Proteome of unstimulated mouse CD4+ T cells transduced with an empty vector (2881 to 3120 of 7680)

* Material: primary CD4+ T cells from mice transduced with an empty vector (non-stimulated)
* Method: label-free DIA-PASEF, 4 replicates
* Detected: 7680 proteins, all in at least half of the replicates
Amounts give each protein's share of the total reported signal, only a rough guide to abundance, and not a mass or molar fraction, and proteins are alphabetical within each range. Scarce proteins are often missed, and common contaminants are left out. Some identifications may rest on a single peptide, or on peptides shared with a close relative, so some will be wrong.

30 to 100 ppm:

| gene | accession | protein |
| --- | --- | --- |
| 1700037H04Rik | F8WIU1 | RIKEN cDNA 1700037H04 gene |
| Aaas | P58742 | Aladin |
| Aamdc | Q8R0P4 | Mth938 domain-containing protein |
| Aamp | J3QN89 | Angio-associated migratory protein |
| Aarsd1 | Q3THG9 | Alanyl-tRNA editing protein Aarsd1 |
| Abcd1 | P48410 | ATP-binding cassette sub-family D member 1 |
| Abhd12 | Q99LR1 | Lysophosphatidylserine lipase ABHD12 |
| Abi3 | Q8BYZ1 | ABI gene family member 3 |
| Abraxas2 | Q3TCJ1 | BRISC complex subunit Abraxas 2 |
| Aff3 | P51827 | AF4/FMR2 family member 3 |
| Ankrd52 | Q8BTI7 | Serine/threonine-protein phosphatase 6 regulatory ankyrin repeat subunit C |
| Apob | E9Q414 | Apolipoprotein B-100 |
| Arfgap1 | Q9EPJ9 | ADP-ribosylation factor GTPase-activating protein 1 |
| Arhgap11a | Q80Y19 | Rho GTPase-activating protein 11A |
| Arl1 | P61211 | ADP-ribosylation factor-like protein 1 |
| Armc10 | Q9D0L7 | Armadillo repeat-containing protein 10 |
| Atad2 | G3X963 | ATPase family, AAA domain containing 2 |
| Atm | Q62388 | Serine-protein kinase ATM |
| Bckdk | O55028 | Branched-chain alpha-ketoacid dehydrogenase kinase |
| Bcl10 | Q9Z0H7 | B-cell lymphoma/leukemia 10 |
| Bod1l | E9Q6J5 | Biorientation of chromosomes in cell division protein 1-like 1 |
| Brcc3 | P46737 | Lys-63-specific deubiquitinase BRCC36 |
| Btaf1 | E9QAE3 | B-TFIID TATA-box binding protein associated factor 1 |
| Cand2 | Q6ZQ73 | Cullin-associated NEDD8-dissociated protein 2 |
| Ccdc86 | Q9JJ89 | Coiled-coil domain-containing protein 86 |
| Ccdc93 | Q7TQK5 | Coiled-coil domain-containing protein 93 |
| Cdc123 | Q8CII2 | Translation initiation factor eIF2 assembly protein |
| Cdc23 | Q8BGZ4 | Cell division cycle protein 23 homolog |
| Cenpo | Q8K015 | Centromere protein O |
| Cep97 | Q9CZ62 | Centrosomal protein of 97 kDa |
| Cers5 | Q9D6K9 | Ceramide synthase 5 |
| Chmp2b | Q8BJF9 | Charged multivesicular body protein 2b |
| Ciao1 | Q99KN2 | Probable cytosolic iron-sulfur protein assembly protein CIAO1 |
| Clasp2 | Q8BRT1 | CLIP-associating protein 2 |
| Cnot2 | Q8C5L3 | CCR4-NOT transcription complex subunit 2 |
| Coa6 | Q8BGD8 | Cytochrome c oxidase assembly factor 6 homolog |
| Coasy | Q9DBL7 | Bifunctional coenzyme A synthase |
| Cog7 | Q3UM29 | Conserved oligomeric Golgi complex subunit 7 |
| Commd3 | Q63829 | COMM domain-containing protein 3 |
| Cops7b | Q8BV13 | COP9 signalosome complex subunit 7b |
| Coq9 | Q8K1Z0 | Ubiquinone biosynthesis protein COQ9, mitochondrial |
| Cript | O70333 | Cysteine-rich PDZ-binding protein |
| Ctc1 | Q5SUQ9 | CST complex subunit CTC1 |
| Ctr9 | Q62018 | RNA polymerase-associated protein CTR9 homolog |
| Cyth1 | Q3TZ02 | Cytohesin 1 |
| Dars2 | Q8BIP0 | Aspartate--tRNA ligase, mitochondrial |
| Dcaf7 | P61963 | DDB1- and CUL4-associated factor 7 |
| Dcakd | Q8BHC4 | Dephospho-CoA kinase domain-containing protein |
| Ddx24 | Q9ESV0 | ATP-dependent RNA helicase DDX24 |
| Ddx51 | Q6P9R1 | ATP-dependent RNA helicase DDX51 |
| Dguok | Q9QX60 | Deoxyguanosine kinase, mitochondrial |
| Dhx29 | Q6PGC1 | ATP-dependent RNA helicase DHX29 |
| Dhx8 | A2A4P0 | ATP-dependent RNA helicase DHX8 |
| Dlgap5 | A0A0R4J0G7 | DLG associated protein 5 |
| Dmap1 | Q9JI44 | DNA methyltransferase 1-associated protein 1 |
| Dnajc13 | G3X922 | DnaJ heat shock protein family (Hsp40) member C13 |
| Dpp9 | Q8BVG4 | Dipeptidyl peptidase 9 |
| Dynlt1 | P51807 | Dynein light chain Tctex-type 1 |
| Ech1 | O35459 | Delta(3,5)-Delta(2,4)-dienoyl-CoA isomerase, mitochondrial |
| Eef1akmt2 | Q9D853 | EEF1A lysine methyltransferase 2 |
| Efl1 | Q8C0D5 | Elongation factor-like GTPase 1 |
| Eif1ad | Q3THJ3 | Probable RNA-binding protein EIF1AD |
| Eif2ak2 | Q03963 | Interferon-induced, double-stranded RNA-activated protein kinase |
| Eif4enif1 | Q9EST3 | Eukaryotic translation initiation factor 4E transporter |
| Eipr1 | Q8K0G5 | EARP and GARP complex-interacting protein 1 |
| Elp2 | Q91WG4 | Elongator complex protein 2 |
| Emc7 | Q9EP72 | Endoplasmic reticulum membrane protein complex subunit 7 |
| Epn1 | Q80VP1 | Epsin-1 |
| Ercc3 | P49135 | General transcription and DNA repair factor IIH helicase/translocase subunit XPB |
| Exoc4 | O35382 | Exocyst complex component 4 |
| Eya3 | Q6P4T3 | Eyes absent homolog |
| Ezh2 | Q61188 | Histone-lysine N-methyltransferase EZH2 |
| Fanci | Q8K368 | Fanconi anemia group I protein homolog |
| Fbxw11 | Q5SRY7 | F-box/WD repeat-containing protein 11 |
| Fgfr1op2 | Q9CRA9 | FGFR1 oncogene partner 2 homolog |
| Flot2 | Q60634 | Flotillin-2 |
| Galns | Q571E4 | N-acetylgalactosamine-6-sulfatase |
| Gbp5 | Q8CFB4 | Guanylate-binding protein 5 |
| Get4 | Q9D1H7 | Golgi to ER traffic protein 4 homolog |
| Glb1 | P23780 | Beta-galactosidase |
| Gmip | Q6PGG2 | GEM-interacting protein |
| Gng12 | Q9DAS9 | Guanine nucleotide-binding protein G(I)/G(S)/G(O) subunit gamma-12 |
| Gosr2 | O35166 | Golgi SNAP receptor complex member 2 |
| Gpalpp1 | Q69ZC8 | GPALPP motifs-containing protein 1 |
| Gsk3a | Q2NL51 | Glycogen synthase kinase-3 alpha |
| Gsk3b | Q9WV60 | Glycogen synthase kinase-3 beta |
| Gspt2 | Q149F3 | Eukaryotic peptide chain release factor GTP-binding subunit ERF3B |
| Gss | P51855 | Glutathione synthetase |
| Gstk1 | Q9DCM2 | Glutathione S-transferase kappa 1 |
| H2bc18 | Q64525 | Histone H2B type 2-B |
| H2bc21 | Q64524 | Histone H2B type 2-E |
| Hddc2 | Q3SXD3 | 5'-deoxynucleotidase HDDC2 |
| Hgs | Q99LI8 | Hepatocyte growth factor-regulated tyrosine kinase substrate |
| Hirip3 | Q8BLH7 | HIRA-interacting protein 3 |
| Hmgcl | P38060 | Hydroxymethylglutaryl-CoA lyase, mitochondrial |
| Hsdl2 | Q2TPA8 | Hydroxysteroid dehydrogenase-like protein 2 |
| Htt | P42859 | Huntingtin |
| Inpp1 | P49442 | Inositol polyphosphate 1-phosphatase |
| IntS13 | Q8QZV7 | Integrator complex subunit 13 |
| Ints4 | Q8CIM8 | Integrator complex subunit 4 |
| Itsn2 | B2RR82 | Intersectin 2 |
| Keap1 | Q9Z2X8 | Kelch-like ECH-associated protein 1 |
| Kif20a | P97329 | Kinesin-like protein KIF20A |
| Kif22 | Q3V300 | Kinesin-like protein KIF22 |
| Kif23 | E9Q5G3 | Kinesin-like protein KIF23 |
| Klc4 | Q9DBS5 | Kinesin light chain 4 |
| Ktn1 | F8VQC7 | Kinectin 1 |
| Lactb | Q9EP89 | Serine beta-lactamase-like protein LACTB, mitochondrial |
| Larp4b | Q6A0A2 | La-related protein 4B |
| Lcmt1 | A0A0U1RNF2 | Leucine carboxyl methyltransferase 1 |
| Leo1 | Q5XJE5 | RNA polymerase-associated protein LEO1 |
| Lnpk | Q7TQ95 | Endoplasmic reticulum junction formation protein lunapark |
| Lrpap1 | P55302 | Alpha-2-macroglobulin receptor-associated protein |
| Lum | P51885 | Lumican |
| Ly6e | Q64253 | Lymphocyte antigen 6E |
| Maip1 | Q8BHE8 | m-AAA protease-interacting protein 1, mitochondrial |
| Man2a1 | P27046 | Alpha-mannosidase 2 |
| Map2k3 | O09110 | Dual specificity mitogen-activated protein kinase kinase 3 |
| Map4k4 | A0A0A6YWR8 | Mitogen-activated protein kinase kinase kinase kinase 4 |
| Marcksl1 | P28667 | MARCKS-related protein |
| Mbd1 | Q9Z2E2 | Methyl-CpG-binding domain protein 1 |
| Med8 | Q9D7W5 | Mediator of RNA polymerase II transcription subunit 8 |
| Micos10 | Q7TNS2 | MICOS complex subunit Mic10 |
| Mix23 | Q8R3Q6 | Protein MIX23 |
| Mmut | P16332 | Methylmalonyl-CoA mutase, mitochondrial |
| Mpc1 | P63030 | Mitochondrial pyruvate carrier 1 |
| Mphosph6 | Q9D1Q1 | M-phase phosphoprotein 6 |
| Mrpl13 | Q9D1P0 | Large ribosomal subunit protein uL13m |
| Mrpl2 | Q9D773 | Large ribosomal subunit protein uL2m |
| Mrps24 | Q9CQV5 | Small ribosomal subunit protein uS3m |
| Mrps31 | Q61733 | Small ribosomal subunit protein mS31 |
| Mta3 | Q924K8 | Metastasis-associated protein MTA3 |
| Mvp | Q9EQK5 | Major vault protein |
| Myl12b | Q3THE2 | Myosin regulatory light chain 12B |
| Naa20 | P61600 | N-alpha-acetyltransferase 20 |
| Naga | Q9QWR8 | Alpha-N-acetylgalactosaminidase |
| Nat2 | P50295 | Arylamine N-acetyltransferase 2 |
| Naxd | Q9CZ42 | ATP-dependent (S)-NAD(P)H-hydrate dehydratase |
| Ndufaf1 | Q9CWX2 | Complex I intermediate-associated protein 30, mitochondrial |
| Nek9 | Q8K1R7 | Serine/threonine-protein kinase Nek9 |
| Nelfa | Q8BG30 | Negative elongation factor A |
| Nemf | Q8CCP0 | Ribosome quality control complex subunit NEMF |
| Nfs1 | Q9Z1J3 | Cysteine desulfurase |
| Nit2 | Q9JHW2 | Omega-amidase NIT2 |
| Nop9 | Q8BMC4 | Nucleolar protein 9 |
| Nsmce3 | Q9CPR8 | Non-structural maintenance of chromosomes element 3 homolog |
| Nsmce4a | G3XA30 | Non-structural maintenance of chromosomes element 4 |
| Nudt2 | P56380 | Bis(5'-nucleosyl)-tetraphosphatase [asymmetrical] |
| Nudt9 | Q8BVU5 | ADP-ribose pyrophosphatase, mitochondrial |
| Nup188 | Q6ZQH8 | Nucleoporin NUP188 |
| Orc6 | Q66JV6 | Origin recognition complex, subunit 6 |
| Otud6b | Q8K2H2 | Deubiquitinase OTUD6B |
| Oxsm | Q9D404 | 3-oxoacyl-[acyl-carrier-protein] synthase, mitochondrial |
| Parg | G3X8U8 | poly(ADP-ribose) glycohydrolase |
| Pcca | Q91ZA3 | Propionyl-CoA carboxylase alpha chain, mitochondrial |
| Pias1 | O88907 | E3 SUMO-protein ligase PIAS1 |
| Pigk | Q9CXY9 | GPI-anchor transamidase |
| Plac8 | Q9JI48 | Placenta-specific gene 8 protein |
| Polr1c | P52432 | DNA-directed RNA polymerases I and III subunit RPAC1 |
| Polr1e | Q8K202 | DNA-directed RNA polymerase I subunit RPA49 |
| Polr1g | Q76KJ5 | DNA-directed RNA polymerase I subunit RPA34 |
| Polr2k | Q63871 | DNA-directed RNA polymerases I, II, and III subunit RPABC4 |
| Pou2f2 | Q00196 | POU domain, class 2, transcription factor 2 |
| Ppil3 | Q9D6L8 | Peptidyl-prolyl cis-trans isomerase-like 3 |
| Prcc | Q9EQC8 | Papillary Renal Cell carcinoma (Translocation-associated) |
| Prkcd | P28867 | Protein kinase C delta type |
| Prp4k | Q61136 | Serine/threonine-protein kinase PRP4 homolog |
| Prrc2a | Q7TSC1 | Protein PRRC2A |
| Psap | Q61207 | Prosaposin |
| Psen1 | P49769 | Presenilin-1 |
| Psmb5 | O55234 | Proteasome subunit beta type-5 |
| Psme4 | Q5SSW2 | Proteasome activator complex subunit 4 |
| Ptp4a2 | O70274 | Protein tyrosine phosphatase type IVA 2 |
| Rab4b | Q91ZR1 | Ras-related protein Rab-4B |
| Rab5b | P61021 | Ras-related protein Rab-5B |
| Rabep2 | Q91WG2 | Rab GTPase-binding effector protein 2 |
| Rap2b | P61226 | Ras-related protein Rap-2b |
| Rbbp6 | P97868 | E3 ubiquitin-protein ligase RBBP6 |
| Rbm34 | Q8C5L7 | RNA-binding protein 34 |
| Rbm5 | Q91YE7 | RNA-binding protein 5 |
| Rexo4 | Q6PAQ4 | RNA exonuclease 4 |
| Rftn1 | Q6A0D4 | Raftlin |
| Rragc | Q99K70 | Ras-related GTP-binding protein C |
| Rrp8 | Q9DB85 | Ribosomal RNA-processing protein 8 |
| Rsl24d1 | Q99L28 | Probable ribosome biogenesis protein RLP24 |
| Rsrc2 | S4R2L4 | Arginine/serine-rich coiled-coil 2 |
| S100a10 | P08207 | Protein S100-A10 |
| Sap30bp | Q02614 | SAP30-binding protein |
| Scpep1 | Q920A5 | Retinoid-inducible serine carboxypeptidase |
| Selplg | Q62170 | P-selectin glycoprotein ligand 1 |
| Sfswap | Q3USH5 | Splicing factor, suppressor of white-apricot homolog |
| Slc38a1 | Q8K2P7 | Sodium-coupled neutral amino acid symporter 1 |
| Slx9 | P58468 | Ribosome biogenesis protein SLX9 homolog |
| Snap23 | O09044 | Synaptosomal-associated protein 23 |
| Sptlc1 | O35704 | Serine palmitoyltransferase 1 |
| Ssbp2 | Q9CYZ8 | Single-stranded DNA-binding protein 2 |
| Stag1 | Q9D3E6 | Cohesin subunit SA-1 |
| Strip1 | Q8C079 | Striatin-interacting protein 1 |
| Stub1 | Q9WUD1 | E3 ubiquitin-protein ligase CHIP |
| Stx5 | Q8K1E0 | Syntaxin-5 |
| Suv39h1 | A2AC19 | Histone-lysine N-methyltransferase |
| Synj2bp | Q9D6K5 | Synaptojanin-2-binding protein |
| Taf9 | Q8VI33 | Transcription initiation factor TFIID subunit 9 |
| Terf2 | O35144 | Telomeric repeat-binding factor 2 |
| Tia1 | P52912 | Cytotoxic granule associated RNA binding protein TIA1 |
| Tle3 | Q08122 | Transducin-like enhancer protein 3 |
| Tlk2 | O55047 | Serine/threonine-protein kinase tousled-like 2 |
| Tmem9b | Q9JJR8 | Transmembrane protein 9B |
| Tmsb15l | Q8C0W0 | Thymosin beta 15b like |
| Tnfaip8 | Q921Z5 | Tumor necrosis factor alpha-induced protein 8 |
| Toe1 | Q9D2E2 | Target of EGR1 protein 1 |
| Trappc1 | Q5NCF2 | Trafficking protein particle complex subunit 1 |
| Trappc4 | Q9ES56 | Trafficking protein particle complex subunit 4 |
| Trmt61a | Q80XC2 | tRNA (adenine(58)-N(1))-methyltransferase catalytic subunit TRMT61A |
| Tsg101 | Q61187 | Tumor susceptibility gene 101 protein |
| Tubb2a | Q7TMM9 | Tubulin beta-2A chain |
| Twf1 | Q91YR1 | Twinfilin-1 |
| Txnl4a | P83877 | Thioredoxin-like protein 4A |
| Tyk2 | Q9R117 | Non-receptor tyrosine-protein kinase TYK2 |
| Ubfd1 | Q78JW9 | Ubiquitin domain-containing protein UBFD1 |
| Ublcp1 | Q8BGR9 | Ubiquitin-like domain-containing CTD phosphatase 1 |
| Ubr7 | Q8BU04 | Putative E3 ubiquitin-protein ligase UBR7 |
| Ubxn4 | A0A0R4J078 | UBX domain protein 4 |
| Ufl1 | Q8CCJ3 | E3 UFM1-protein ligase 1 |
| Ugp2 | Q91ZJ5 | UTP--glucose-1-phosphate uridylyltransferase |
| Uqcc2 | Q9CQY6 | Ubiquinol-cytochrome c reductase complex assembly factor 2 |
| Usp8 | Q80U87 | Ubiquitin carboxyl-terminal hydrolase 8 |
| Utp25 | Q8BTT6 | U3 small nucleolar RNA-associated protein 25 homolog |
| Vac14 | Q80WQ2 | Protein VAC14 homolog |
| Vrk3 | Q8K3G5 | Serine/threonine-protein kinase VRK3 |
| Wdr26 | A0A494BB75 | WD repeat domain 26 |
| Wdr6 | Q99ME2 | tRNA (34-2'-O)-methyltransferase regulator WDR6 |
| Wdr89 | Q9D0R9 | WD repeat-containing protein 89 |
| Yars2 | Q8BYL4 | Tyrosine--tRNA ligase, mitochondrial |
| Zc3h4 | Q6ZPZ3 | Zinc finger CCCH domain-containing protein 4 |
| Znf22 | Q9ERU3 | Zinc finger protein 22 |
| Znf326 | O88291 | DBIRD complex subunit ZNF326 |
| Znf593 | Q9DB42 | Zinc finger protein 593 |
| Znf654 | Q9DAU9 | Zinc finger protein 654 |
| Znf830 | Q8R1N0 | Zinc finger protein 830 |